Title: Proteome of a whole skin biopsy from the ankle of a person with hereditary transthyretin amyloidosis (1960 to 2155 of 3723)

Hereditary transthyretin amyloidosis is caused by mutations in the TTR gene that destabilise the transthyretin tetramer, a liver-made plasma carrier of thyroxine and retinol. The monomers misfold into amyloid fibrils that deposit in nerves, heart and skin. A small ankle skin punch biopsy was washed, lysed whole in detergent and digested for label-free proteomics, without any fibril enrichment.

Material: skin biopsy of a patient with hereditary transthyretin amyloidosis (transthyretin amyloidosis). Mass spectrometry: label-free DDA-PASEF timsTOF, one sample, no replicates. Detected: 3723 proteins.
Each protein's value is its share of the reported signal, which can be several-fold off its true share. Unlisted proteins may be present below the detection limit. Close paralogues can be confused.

1960. LZIC: 26 ppm
1961. MTA2: 26 ppm
1962. GNG2: 26 ppm
1963. TIMM13: 26 ppm
1964. AIP: 26 ppm
1965. DNM1: 26 ppm
1966. AP3M1: 26 ppm
1967. VPS52: 26 ppm
1968. PTPRF: 26 ppm
1969. DYSF: 26 ppm
1970. RPA2: 26 ppm
1971. TIPRL: 26 ppm
1972. ARHGAP17: 26 ppm
1973. FUBP3: 26 ppm
1974. SRRM1: 26 ppm
1975. CTHRC1: 26 ppm
1976. UQCRQ: 26 ppm
1977. ABCF1: 26 ppm
1978. HTRA2: 26 ppm
1979. PRPSAP1: 26 ppm
1980. ABCF2: 26 ppm
1981. SNRNP70: 26 ppm
1982. PCCA: 26 ppm
1983. FAM162A: 26 ppm
1984. PPIH: 26 ppm
1985. SCRN1: 26 ppm
1986. GMFG: 26 ppm
1987. CD248: 26 ppm
1988. RMDN1: 26 ppm
1989. WNK1: 25 ppm
1990. PITHD1: 25 ppm
1991. NDUFA13: 25 ppm
1992. NNMT: 25 ppm
1993. ITGB2: 25 ppm
1994. SCCPDH: 25 ppm
1995. LYPLA2: 25 ppm
1996. HSBP1: 25 ppm
1997. BRK1: 25 ppm
1998. IDH3G: 25 ppm
1999. IMUP: 25 ppm
2000. SPTLC1: 25 ppm
2001. TPM4: 25 ppm
2002. NEDD4: 25 ppm
2003. ERAP1: 25 ppm
2004. KLK8: 25 ppm
2005. IGF2R: 25 ppm
2006. IL37: 25 ppm
2007. F12: 25 ppm
2008. ATP6V1F: 25 ppm
2009. IGHV3-7: 25 ppm
2010. CYB5R2: 25 ppm
2011. SPCS2: 25 ppm
2012. TM9SF3: 25 ppm
2013. GCDH: 25 ppm
2014. RECK: 25 ppm
2015. CDK5RAP3: 25 ppm
2016. PLEKHO2: 25 ppm
2017. EIF5B: 25 ppm
2018. SLK: 25 ppm
2019. THRAP3: 25 ppm
2020. TFCP2: 25 ppm
2021. MBNL1: 25 ppm
2022. FAM25A: 25 ppm
2023. YAP1: 25 ppm
2024. C4B: 24 ppm
2025. EFHD2: 24 ppm
2026. ARL1: 24 ppm
2027. IRF6: 24 ppm
2028. RAB3D: 24 ppm
2029. ARMT1: 24 ppm
2030. JMJD7: 24 ppm
2031. KIF13B: 24 ppm
2032. P4HA1: 24 ppm
2033. COPS5: 24 ppm
2034. RRAGC: 24 ppm
2035. PBDC1: 24 ppm
2036. WASHC4: 24 ppm
2037. PPP6R3: 24 ppm
2038. LANCL2: 24 ppm
2039. BZW1: 24 ppm
2040. APMAP: 24 ppm
2041. HSD17B11: 24 ppm
2042. ACTL6A: 24 ppm
2043. RCC1: 24 ppm
2044. COTL1: 24 ppm
2045. TAF15: 24 ppm
2046. FAF2: 24 ppm
2047. PACSIN2: 24 ppm
2048. SLC2A1: 24 ppm
2049. CDV3: 24 ppm
2050. LACTB2: 24 ppm
2051. EDC4: 24 ppm
2052. ISYNA1: 24 ppm
2053. CTSZ: 24 ppm
2054. IGKV1-8: 24 ppm
2055. UBE4A: 24 ppm
2056. KRT3: 24 ppm
2057. PPP1R14B: 24 ppm
2058. HDAC1: 24 ppm
2059. THYN1: 24 ppm
2060. ITGA3: 24 ppm
2061. MAPK3: 24 ppm
2062. FUS: 23 ppm
2063. RAB11FIP5: 23 ppm
2064. NUP54: 23 ppm
2065. FCGBP: 23 ppm
2066. KLK11: 23 ppm
2067. POGLUT3: 23 ppm
2068. PLEKHA1: 23 ppm
2069. PDP1: 23 ppm
2070. APOOL: 23 ppm
2071. EML3: 23 ppm
2072. CA12: 23 ppm
2073. TBCC: 23 ppm
2074. DDX21: 23 ppm
2075. DEK: 23 ppm
2076. RFTN1: 23 ppm
2077. PCOLCE2: 23 ppm
2078. IFITM3: 23 ppm
2079. MTX2: 23 ppm
2080. BAG5: 23 ppm
2081. EIF2B4: 23 ppm
2082. PDE2A: 23 ppm
2083. ALDH1L2: 23 ppm
2084. BAG6: 23 ppm
2085. ITPR2: 23 ppm
2086. XRN2: 23 ppm
2087. ACY1: 23 ppm
2088. OCIAD1: 23 ppm
2089. COL16A1: 23 ppm
2090. IMPA2: 23 ppm
2091. ETFDH: 23 ppm
2092. EPN1: 23 ppm
2093. C12orf57: 23 ppm
2094. UBXN4: 23 ppm
2095. ACSS2: 23 ppm
2096. DENND4C: 23 ppm
2097. MAT2B: 23 ppm
2098. PABPN1: 23 ppm
2099. CST3: 23 ppm
2100. ELP1: 23 ppm
2101. ARAP1: 23 ppm
2102. STX4: 23 ppm
2103. ARRB1: 23 ppm
2104. CNPY2: 23 ppm
2105. SERPINA7: 23 ppm
2106. SRM: 23 ppm
2107. RAB8A: 22 ppm
2108. STAB1: 22 ppm
2109. ATP6V1C1: 22 ppm
2110. STAM2: 22 ppm
2111. PLXDC2: 22 ppm
2112. EFL1: 22 ppm
2113. CRAT: 22 ppm
2114. STIM1: 22 ppm
2115. JCHAIN: 22 ppm
2116. ANXA8L1: 22 ppm
2117. MAP2K1: 22 ppm
2118. PTGR2: 22 ppm
2119. FTO: 22 ppm
2120. TRIM47: 22 ppm
2121. MOB4: 22 ppm
2122. TRAP1: 22 ppm
2123. ABRACL: 22 ppm
2124. SNRPGP15: 22 ppm
2125. AIDA: 22 ppm
2126. RAD23A: 22 ppm
2127. SRP54: 22 ppm
2128. NELFB: 22 ppm
2129. OGA: 22 ppm
2130. MACROH2A2: 22 ppm
2131. PROS1: 22 ppm
2132. PPP5C: 22 ppm
2133. SP100: 22 ppm
2134. GNPDA2: 22 ppm
2135. BCKDHB: 22 ppm
2136. FKBP5: 22 ppm
2137. RCN2: 22 ppm
2138. VAPB: 22 ppm
2139. NFIX: 22 ppm
2140. SMARCA2: 22 ppm
2141. SRSF9: 22 ppm
2142. GLB1: 22 ppm
2143. CPN2: 22 ppm
2144. DCUN1D1: 22 ppm
2145. EPB41L2: 22 ppm
2146. C2: 22 ppm
2147. ETHE1: 22 ppm
2148. HDAC7: 22 ppm
2149. IDS: 21 ppm
2150. ROCK1: 21 ppm
2151. LSM8: 21 ppm
2152. CXADR: 21 ppm
2153. ALG2: 21 ppm
2154. SCAMP2: 21 ppm
2155. COBLL1: 21 ppm